## SPAC1296.01c (Phosphoacetylglucosamine mutase 2), Schizosaccharomyces pombe

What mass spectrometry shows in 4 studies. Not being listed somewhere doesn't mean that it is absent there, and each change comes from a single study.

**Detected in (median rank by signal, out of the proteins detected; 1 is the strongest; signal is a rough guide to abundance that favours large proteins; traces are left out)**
- cultured cells  #1300 of 3000 (2 studies, 1100 to 1600)

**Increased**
- phosphate starvation for 12 h vs phosphate-replete medium — culture medium of Schizosaccharomyces pombe cells grown in defined synthetic medium for 12 h — 2.4x (n=3)

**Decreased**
- thiamine (5 h, slp1 repression) vs 0 h — fission yeast p41-nmt1:slp1 cells grown in EMM — 1.5x (n=4)